## TNIP2 (TNFAIP3-interacting protein 2) in Homo sapiens

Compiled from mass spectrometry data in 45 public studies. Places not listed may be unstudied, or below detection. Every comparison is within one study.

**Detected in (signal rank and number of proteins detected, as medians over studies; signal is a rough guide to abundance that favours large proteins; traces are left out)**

colon organoids	no. 1000 of 7500 (1 study)
colon goblet cells	no. 1700 of 6800 (1 study)
cholangiocytes	no. 2100 of 7500 (1 study)
articular chondrocytes	no. 2400 of 7200 (1 study)
HT-29 cells	no. 3100 of 7100 (2 studies, 2700 to 3500)
neutrophils	no. 2300 of 3800 (2 studies, 1500 to 3100)
blood neutrophils	no. 2700 of 4300 (3 studies, 1700 to 3000)
monocyte-derived mature dendritic cells (Homo sapiens with Human alphaherpesvirus 2)	no. 2600 of 3800 (1 study)
MDA-MB-468 cells	no. 4500 of 11000 (1 study)
Huh7 cells	no. 4900 of 10000 (2 studies, 4900 to 5000)
peripheral blood mononuclear cells	no. 4000 of 6600 (1 study)
hepatic stellate cells	no. 4100 of 6400 (1 study)
vertebra	no. 3900 of 5700 (1 study)
CD34+ hematopoietic stem/progenitor cells	no. 4400 of 7000 (1 study)
A549 cells (Homo sapiens with Simian adenovirus Y25 with Severe acute respiratory syndrome coronavirus 2)	no. 4400 of 6400 (1 study)
A549 cells	no. 4400 of 6400 (1 study)
LS180 cells	no. 5800 of 11000 (1 study)
HEK293 cells	no. 5200 of 8500 (2 studies, 3800 to 6600)
urothelial cells	no. 4900 of 7500 (1 study)
mobilized peripheral blood CD34+ cells	no. 5300 of 8300 (1 study)
cancer cell lines	no. 5100 of 7300 (1 study)
RC-K8 cells	no. 5200 of 7800 (1 study)
leukemic stem/progenitor cells	no. 5400 of 7800 (1 study)
A549 cells (Homo sapiens with Influenza A virus)	no. 5800 of 8600 (1 study)
1321N1 cells	no. 7100 of 11000 (1 study)

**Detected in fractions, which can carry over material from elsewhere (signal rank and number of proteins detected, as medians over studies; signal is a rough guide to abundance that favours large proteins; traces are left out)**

engineered vascular tissue, soluble extract	no. 1000 of 8100 (1 study)
engineered vascular tissue, ECM-enriched extract (guanidine)	no. 1400 of 7800 (1 study)

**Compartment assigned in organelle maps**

centrosome	HEK293 cells
cytosol	HEK293 cells

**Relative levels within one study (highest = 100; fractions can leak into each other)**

HCC1937 cells 100, BT-549 cells 74, MDA-MB-468 cells 74, HCC2157 cells 59, down to SUM185PE cells 46
HT-29 cells 100, induced pluripotent stem cells 32, RKO cells 27
TALL-104 cells 100, CCRF-SB cells 62, Kasumi-10 cells 49, COG-LL-356h cells 49, down to BE-13 cells 10

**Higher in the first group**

MG132 vs DMSO in complete medium — human HEK293T cells — 3.5x (n=4)
MG132 vs DMSO in cysteine-free medium — human HEK293T cells — 2.6x (n=4)
MG132 (from 2 h after infection) vs no MG132, in vaccinia virus infection at 12 h — human HFFF-TERT fibroblasts — 1.4x (n=3)
elesclomol with CuCl2 vs vehicle (DMSO) — human HT-1080 fibrosarcoma cells — 1.6x (n=3)

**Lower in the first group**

A. baumannii outer membrane vesicles (100 μg/ml, 3 h) vs PBS — human A549 lung epithelial cells — 1.8x (n=5)
EBV infection (4 days) vs uninfected — primary B cells isolated from human peripheral blood and cultured — 1.9x (n=3)
EBV infection (7 days) vs uninfected — primary B cells isolated from human peripheral blood and cultured — 2x (n=3)
EBV infection (14 days) vs uninfected — primary B cells isolated from human peripheral blood and cultured — 2.2x (n=3)
EBV infection (28 days) vs uninfected — primary B cells isolated from human peripheral blood and cultured — 2.4x (n=3)
Sendai virus (6 h) vs uninfected — human fibroblast cells — 1.4x (n=2)
Sendai virus (8 h) vs uninfected — human fibroblast cells — 1.3x (n=2)
doxycycline-induced AFG3L2 E408Q vs uninduced (DMSO) — human HEK cells with inducible His-tagged AFG3L2 — 1.7x (n=5)
doxycycline-induced SPG7 E409Q vs uninduced (DMSO) — human HEK cells with inducible His-tagged SPG7 — 2.3x (n=5)
miR-34a vs negative control siRNA — human HEK293T cells — 1.5x (n=5)
abasic-modified miR-34a vs negative control siRNA — human HEK293T cells — 1.4x (n=5)
PHD2 and GSTP1 double knockout vs control — human HT29 colorectal cancer cells — 1.5x (n=3)
induced hepatocytes vs iPSCs, both control — induced hepatocytes differentiated from human iPSCs in culture vs human induced pluripotent stem cells — quantified only in iPSC control (n=5)
day 4 vs day 0 of neuronal differentiation — H9 human embryonic stem cells differentiating into induced neurons by NGN2 induction — 2x (n=2)
day 6 vs day 0 of neuronal differentiation — H9 human embryonic stem cells differentiating into induced neurons by NGN2 induction — 2.5x (n=2)
day 8 vs day 0 of neuronal differentiation — H9 human embryonic stem cells differentiating into induced neurons by NGN2 induction — 2.9x (n=2)
day 10 vs day 0 of neuronal differentiation — H9 human embryonic stem cells differentiating into induced neurons by NGN2 induction — 3.8x (n=2)
day 12 vs day 0 of neuronal differentiation — H9 human embryonic stem cells differentiating into induced neurons by NGN2 induction — 3.6x (n=2)
iPSC 201B7 vs parental dermal fibroblasts — human induced pluripotent stem cells 201B7 vs human dermal fibroblasts HDF1388 in culture — 3.6x (n=3)
classical Hodgkin lymphoma cells vs germinal centre B cells — laser-microdissected cells from FFPE lymph node tissue of a patient with composite lymphoma — 2.2x (n=4, technical repeats)
classical Hodgkin lymphoma cells vs small lymphocytic lymphoma cells — laser-microdissected cells from FFPE lymph node tissue of a patient with composite lymphoma — 2.2x (n=4, technical repeats)
WEHI-092 (10 µM, 24 h) vs DMSO — human MDA-MB-231 breast cancer cells — 1.6x (n=5)
WEHI-092 (6 h) vs DMSO — human MDA-MB-231 breast cancer cells — 1.5x (n=5)
WEHI-092 (24 h) vs DMSO — human MDA-MB-231 breast cancer cells — 1.6x (n=5)
10 µM TBBPA vs DMSO (8 days) — in vitro differentiated human SGBS adipocytes — 1.8x (n=4)
MVA infection (12 h) vs mock-infected (12 h) — PMA-differentiated human THP-1 macrophages — 1.9x (n=2)
MVA infection with cytosine arabinoside (12 h) vs mock-infected (12 h) — PMA-differentiated human THP-1 macrophages — 1.9x (n=2)

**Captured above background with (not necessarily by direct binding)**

Halo-SAP25 1-200 pull-down vs Halo alone — Halo-tag affinity purifications from transiently transfected human 293T cells — quantified only in SAP25 1-200 (n=2)
GFP-PRICKLE1 pull-down vs GFP alone — anti-GFP pull-downs from human MDA-MB-231 breast cancer cells stably expressing GFP or GFP-PRICKLE1 — quantified only in GFP-PRICKLE1 (n=2)

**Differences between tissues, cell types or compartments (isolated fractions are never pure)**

HT-29 cells vs iPSCs — Homo sapiens — 2.4x higher (n=3)